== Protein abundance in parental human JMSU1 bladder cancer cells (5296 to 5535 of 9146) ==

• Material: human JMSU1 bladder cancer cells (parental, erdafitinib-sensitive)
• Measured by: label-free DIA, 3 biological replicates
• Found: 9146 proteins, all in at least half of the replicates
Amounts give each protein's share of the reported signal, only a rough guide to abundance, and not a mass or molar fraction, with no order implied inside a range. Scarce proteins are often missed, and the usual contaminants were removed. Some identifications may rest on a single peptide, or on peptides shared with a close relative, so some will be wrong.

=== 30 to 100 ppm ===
gene_name	accession	name
AKAP8	O43823	A-kinase anchor protein 8
ALG5	Q9Y673	Dolichyl-phosphate beta-glucosyltransferase
ALG8	Q9BVK2	Dolichyl pyrophosphate Glc1Man9GlcNAc2 alpha-1,3-glucosyltransferase
AMZ2	Q86W34	Archaemetzincin-2
ANAPC5	Q9UJX4	Anaphase-promoting complex subunit 5
AP4E1	Q9UPM8	AP-4 complex subunit epsilon-1
APOOL	Q6UXV4	MICOS complex subunit MIC27
ARB2A	Q8WUF8	Cotranscriptional regulator ARB2A
ARGLU1	Q9NWB6	Arginine and glutamate-rich protein 1
ASDURF	L0R819	ASNSD1 upstream open reading frame protein
ATE1	O95260	Arginyl-tRNA--protein transferase 1
ATF7IP	Q6VMQ6	Activating transcription factor 7-interacting protein 1
ATG5	Q9H1Y0	Autophagy protein 5
ATL2	Q8NHH9	Atlastin-2
ATP11A	P98196	Phospholipid-transporting ATPase IH
ATP5F1D	P30049	ATP synthase F(1) complex subunit delta, mitochondrial
ATXN3	P54252	Ataxin-3
B3GNT2	Q9NY97	N-acetyllactosaminide beta-1,3-N-acetylglucosaminyltransferase 2
BAZ2B	Q9UIF8	Bromodomain adjacent to zinc finger domain protein 2B
BCAS3	Q9H6U6	BCAS3 microtubule associated cell migration factor
BCL2L11	O43521	Bcl-2-like protein 11
BID	P55957	BH3-interacting domain death agonist
BIN3	Q9NQY0	Bridging integrator 3
BORCS6	Q96GS4	BLOC-1-related complex subunit 6
BUD31	P41223	Protein BUD31 homolog
C14orf119	Q9NWQ9	Uncharacterized protein C14orf119
C19orf12	Q9NSK7	Protein C19orf12
C1orf122	Q6ZSJ8	Uncharacterized protein C1orf122
C2CD2	Q9Y426	C2 domain-containing protein 2
C2orf76	Q3KRA6	UPF0538 protein C2orf76
CAPN1	P07384	Calpain-1 catalytic subunit
CARNMT1	Q8N4J0	Carnosine N-methyltransferase
CASP2	P42575	Caspase-2
CCDC127	Q96BQ5	Coiled-coil domain-containing protein 127
CCDC186	Q7Z3E2	Coiled-coil domain-containing protein 186
CD59	P13987	CD59 glycoprotein
CDC45	O75419	Cell division control protein 45 homolog
CDPF1	Q6NVV7	Cysteine-rich DPF motif domain-containing protein 1
CDV3	Q9UKY7	Protein CDV3 homolog
CENPK	Q9BS16	Centromere protein K
CERT1	Q9Y5P4	Ceramide transfer protein
CHCHD5	Q9BSY4	Coiled-coil-helix-coiled-coil-helix domain-containing protein 5
CLDN1	O95832	Claudin-1
CLSTN1	O94985	Calsyntenin-1
COLGALT2	Q8IYK4	Procollagen galactosyltransferase 2
COMT	P21964	Catechol O-methyltransferase
COPE	O14579	Coatomer subunit epsilon
COQ7	Q99807	NADPH-dependent 3-demethoxyubiquinone 3-hydroxylase, mitochondrial
COQ8B	Q96D53	Atypical kinase COQ8B, mitochondrial
COX16	Q9P0S2	Cytochrome c oxidase assembly protein COX16 homolog, mitochondrial
CPAP	Q9HC77	Centrosomal P4.1-associated protein
CSTF1	Q05048	Cleavage stimulation factor subunit 1
CTU1	Q7Z7A3	Cytoplasmic tRNA 2-thiolation protein 1
DCAF4	Q8WV16	DDB1- and CUL4-associated factor 4
DCTN3	O75935	Dynactin subunit 3
DGUOK	Q16854	Deoxyguanosine kinase, mitochondrial
DIAPH2	O60879	Protein diaphanous homolog 2
DKK1	O94907	Dickkopf-related protein 1
DLG5	Q8TDM6	Disks large homolog 5
DNAJB2	P25686	DnaJ homolog subfamily B member 2
DOT1L	Q8TEK3	Histone-lysine N-methyltransferase, H3 lysine-79 specific
DPM1	O60762	Dolichol-phosphate mannosyltransferase subunit 1
EIF1	P41567	Eukaryotic translation initiation factor 1
ENOPH1	Q9UHY7	Enolase-phosphatase E1
EPHA4	P54764	Ephrin type-A receptor 4
EPPK1	P58107	Epiplakin
EPS8	Q12929	Epidermal growth factor receptor kinase substrate 8
ESRP2	Q9H6T0	Epithelial splicing regulatory protein 2
EXOSC9	Q06265	Exosome complex component RRP45
FAM111B	Q6SJ93	Serine protease FAM111B
FAM117A	Q9C073	Protein FAM117A
FAM177A1	Q8N128	Protein FAM177A1
FARP1	Q9Y4F1	FERM, ARHGEF and pleckstrin domain-containing protein 1
FBXL6	Q8N531	F-box/LRR-repeat protein 6
FKBP7	Q9Y680	Peptidyl-prolyl cis-trans isomerase FKBP7
FUCA1	P04066	Tissue alpha-L-fucosidase
GAA	P10253	Lysosomal alpha-glucosidase
GALNT6	Q8NCL4	Polypeptide N-acetylgalactosaminyltransferase 6
GCDH	Q92947	Glutaryl-CoA dehydrogenase, mitochondrial
GLB1	P16278	Beta-galactosidase
GLMN	Q92990	Glomulin
GNPTAB	Q3T906	N-acetylglucosamine-1-phosphotransferase subunits alpha/beta
GPATCH8	Q9UKJ3	G patch domain-containing protein 8
GPRASP2	Q96D09	G-protein coupled receptor-associated sorting protein 2
GSK3A	P49840	Glycogen synthase kinase-3 alpha
GTF2E2	P29084	Transcription initiation factor IIE subunit beta
GULP1	Q9UBP9	PTB domain-containing engulfment adapter protein 1
HAPSTR1	Q14CZ0	HUWE1-associated protein modifying stress responses 1
HAUS4	Q9H6D7	HAUS augmin-like complex subunit 4
HDAC6	Q9UBN7	Protein deacetylase HDAC6
HINT1	P49773	Adenosine 5'-monophosphoramidase HINT1
HLA-B	P01889	HLA class I histocompatibility antigen, B alpha chain
HSD17B7	P56937	3-keto-steroid reductase/17-beta-hydroxysteroid dehydrogenase 7
IER3IP1	Q9Y5U9	Immediate early response 3-interacting protein 1
IFT22	Q9H7X7	Intraflagellar transport protein 22 homolog
IFT56	A0AVF1	Intraflagellar transport protein 56
IPPK	Q9H8X2	Inositol-pentakisphosphate 2-kinase
IRAK4	Q9NWZ3	Interleukin-1 receptor-associated kinase 4
IRF2BP1	Q8IU81	Interferon regulatory factor 2-binding protein 1
IRF2BPL	Q9H1B7	Probable E3 ubiquitin-protein ligase IRF2BPL
ISL2	Q96A47	Insulin gene enhancer protein ISL-2
ISY1	Q9ULR0	Pre-mRNA-splicing factor ISY1 homolog
JAM3	Q9BX67	Junctional adhesion molecule C
JUNB	P17275	Transcription factor JunB
KAT6B	Q8WYB5	Histone acetyltransferase KAT6B
KHDC4	Q7Z7F0	KH homology domain-containing protein 4
KLHL42	Q9P2K6	Kelch-like protein 42
LARS2	Q15031	Leucine--tRNA ligase, mitochondrial
LAYN	Q6UX15	Layilin
LBR	Q14739	Delta(14)-sterol reductase LBR
LRRCC1	Q9C099	Leucine-rich repeat and coiled-coil domain-containing protein 1
MAIP1	Q8WWC4	m-AAA protease-interacting protein 1, mitochondrial
MB21D2	Q8IYB1	Nucleotidyltransferase MB21D2
MBOAT7	Q96N66	Membrane-bound acylglycerophosphatidylinositol O-acyltransferase MBOAT7
MCRS1	Q96EZ8	Microspherule protein 1
MED13L	Q71F56	Mediator of RNA polymerase II transcription subunit 13-like
MEIOC	A2RUB1	Meiosis-specific coiled-coil domain-containing protein MEIOC
METTL22	Q9BUU2	Methyltransferase-like protein 22
MFF	Q9GZY8	Mitochondrial fission factor
MGAT5	Q09328	Alpha-1,6-mannosylglycoprotein 6-beta-N-acetylglucosaminyltransferase A
MLST8	Q9BVC4	Target of rapamycin complex subunit LST8
MND1	Q9BWT6	Meiotic nuclear division protein 1 homolog
MOCS3	O95396	Adenylyltransferase and sulfurtransferase MOCS3
MRPL4	Q9BYD3	Large ribosomal subunit protein uL4m
MRPS10	P82664	Small ribosomal subunit protein uS10m
MT-ND5	P03915	NADH-ubiquinone oxidoreductase chain 5
NAA40	Q86UY6	N-alpha-acetyltransferase 40
NATD1	Q8N6N6	Protein NATD1
NAV1	Q8NEY1	Neuron navigator 1
NDUFAF5	Q5TEU4	Arginine-hydroxylase NDUFAF5, mitochondrial
NEK7	Q8TDX7	Serine/threonine-protein kinase Nek7
NME7	Q9Y5B8	Nucleoside diphosphate kinase homolog 7
NOCT	Q9UK39	Nocturnin
NOP16	Q9Y3C1	Nucleolar protein 16
NRBP1	Q9UHY1	Nuclear receptor-binding protein
NT5DC1	Q5TFE4	5'-nucleotidase domain-containing protein 1
NUBP1	P53384	Cytosolic Fe-S cluster assembly factor NUBP1
OARD1	Q9Y530	ADP-ribose glycohydrolase OARD1
OAS3	Q9Y6K5	2'-5'-oligoadenylate synthase 3
PAK1	Q13153	Serine/threonine-protein kinase PAK 1
PAM16	Q9Y3D7	Mitochondrial import inner membrane translocase subunit TIM16
PCGF3	Q3KNV8	Polycomb group RING finger protein 3
PEX1	O43933	Peroxisomal ATPase PEX1
PIMREG	Q9BSJ6	Protein PIMREG
PIP4K2A	P48426	Phosphatidylinositol 5-phosphate 4-kinase type-2 alpha
PKP3	Q9Y446	Plakophilin-3
PLD3	Q8IV08	5'-3' exonuclease PLD3
PLEKHB2	Q96CS7	Pleckstrin homology domain-containing family B member 2
PLSCR1	O15162	Phospholipid scramblase 1
POLE	Q07864	DNA polymerase epsilon catalytic subunit A
POLR3F	Q9H1D9	DNA-directed RNA polymerase III subunit RPC6
POMT2	Q9UKY4	Protein O-mannosyl-transferase 2
POT1	Q9NUX5	Protection of telomeres protein 1
PPL	O60437	Periplakin
PPM1H	Q9ULR3	Protein phosphatase 1H
PPP2R3A	Q06190	Serine/threonine-protein phosphatase 2A regulatory subunit B'' subunit alpha
PPT1	P50897	Palmitoyl-protein thioesterase 1
PRIM2	P49643	DNA primase large subunit
PRKAG2	Q9UGJ0	5'-AMP-activated protein kinase subunit gamma-2
PRKAR1B	P31321	cAMP-dependent protein kinase type I-beta regulatory subunit
PRKAR2B	P31323	cAMP-dependent protein kinase type II-beta regulatory subunit
PTGES2	Q9H7Z7	Prostaglandin E synthase 2
PTPA	Q15257	Serine/threonine-protein phosphatase 2A activator
PTTG1	O95997	Securin
PYGO2	Q9BRQ0	Pygopus homolog 2
RAB39A	Q14964	Ras-related protein Rab-39A
RAP2C	Q9Y3L5	Ras-related protein Rap-2c
RASA2	Q15283	Ras GTPase-activating protein 2
RBKS	Q9H477	Ribokinase
RBMXL1	Q96E39	RNA binding motif protein, X-linked-like-1
RIOK1	Q9BRS2	Serine/threonine-protein kinase RIO1
RNASEH2B	Q5TBB1	Ribonuclease H2 subunit B
RNASET2	O00584	Ribonuclease T2
ROBO3	Q96MS0	Roundabout homolog 3
RUNDC1	Q96C34	RUN domain-containing protein 1
SCARA3	Q6AZY7	Scavenger receptor class A member 3
SCUBE3	Q8IX30	Signal peptide, CUB and EGF-like domain-containing protein 3
SDF4	Q9BRK5	45 kDa calcium-binding protein
SENP5	Q96HI0	Sentrin-specific protease 5
SHCBP1	Q8NEM2	SHC SH2 domain-binding protein 1
SIPA1	Q96FS4	Signal-induced proliferation-associated protein 1
SKP2	Q13309	S-phase kinase-associated protein 2
SLC25A20	O43772	Mitochondrial carnitine/acylcarnitine carrier protein
SLC25A38	Q96DW6	Mitochondrial glycine transporter
SLC25A40	Q8TBP6	Mitochondrial glutathione transporter SLC25A40
SLC44A1	Q8WWI5	Choline transporter-like protein 1
SLC4A4	Q9Y6R1	Electrogenic sodium bicarbonate cotransporter 1
SLC9A1	P19634	Sodium/hydrogen exchanger 1
SLC9A6	Q92581	Sodium/hydrogen exchanger 6
SOCS6	O14544	Suppressor of cytokine signaling 6
SOD2	P04179	Superoxide dismutase [Mn], mitochondrial
SPTBN2	O15020	Spectrin beta chain, non-erythrocytic 2
SSH1	Q8WYL5	Protein phosphatase Slingshot homolog 1
STX17	P56962	Syntaxin-17
SUCO	Q9UBS9	SUN domain-containing ossification factor
SUPT7L	O94864	STAGA complex 65 subunit gamma
SVIP	Q8NHG7	Small VCP/p97-interacting protein
TBC1D1	Q86TI0	TBC1 domain family member 1
TBC1D10B	Q4KMP7	TBC1 domain family member 10B
TBRG4	Q969Z0	FAST kinase domain-containing protein 4
TCIRG1	Q13488	V-type proton ATPase 116 kDa subunit a 3
TCTN3	Q6NUS6	Tectonic-3
TDP1	Q9NUW8	Tyrosyl-DNA phosphodiesterase 1
TEX264	Q9Y6I9	Testis-expressed protein 264
TIGAR	Q9NQ88	Fructose-2,6-bisphosphatase TIGAR
TIMM29	Q9BSF4	Mitochondrial import inner membrane translocase subunit Tim29
TJAP1	Q5JTD0	Tight junction-associated protein 1
TLR3	O15455	Toll-like receptor 3
TMEM132A	Q24JP5	Transmembrane protein 132A
TMEM161B	Q8NDZ6	Transmembrane protein 161B
TMEM37	Q8WXS4	Voltage-dependent calcium channel gamma-like subunit
TMEM63A	O94886	Mechanosensitive cation channel TMEM63A
TNFRSF10A	O00220	Tumor necrosis factor receptor superfamily member 10A
TPRG1L	Q5T0D9	Tumor protein p63-regulated gene 1-like protein
TRADD	Q15628	Tumor necrosis factor receptor type 1-associated DEATH domain protein
TTC28	Q96AY4	Tetratricopeptide repeat protein 28
TUBGCP3	Q96CW5	Gamma-tubulin complex component 3
TXNL4A	P83876	Thioredoxin-like protein 4A
UBE2J1	Q9Y385	Ubiquitin-conjugating enzyme E2 J1
UBP1	Q9NZI7	Upstream-binding protein 1
UBXN1	Q04323	UBX domain-containing protein 1
UFC1	Q9Y3C8	Ubiquitin-fold modifier-conjugating enzyme 1
UHRF2	Q96PU4	E3 ubiquitin-protein ligase UHRF2
ULBP3	Q9BZM4	UL16-binding protein 3
UNC13D	Q70J99	Protein unc-13 homolog D
UQCRH	P07919	Cytochrome b-c1 complex subunit 6, mitochondrial
URGCP	Q8TCY9	Up-regulator of cell proliferation
USP16	Q9Y5T5	Ubiquitin carboxyl-terminal hydrolase 16
USP54	Q70EL1	Ubiquitin carboxyl-terminal hydrolase 54
UXT	Q9UBK9	Protein UXT
VPS33A	Q96AX1	Vacuolar protein sorting-associated protein 33A
VRK2	Q86Y07	Serine/threonine-protein kinase VRK2
WASF1	Q92558	Actin-binding protein WASF1
WASL	O00401	Actin nucleation-promoting factor WASL
WBP4	O75554	WW domain-binding protein 4
WDR26	Q9H7D7	WD repeat-containing protein 26
WDR45	Q9Y484	WD repeat domain phosphoinositide-interacting protein 4
ZBTB21	Q9ULJ3	Zinc finger and BTB domain-containing protein 21
ZNF655	Q8N720	Zinc finger protein 655
ZSWIM8	A7E2V4	Zinc finger SWIM domain-containing protein 8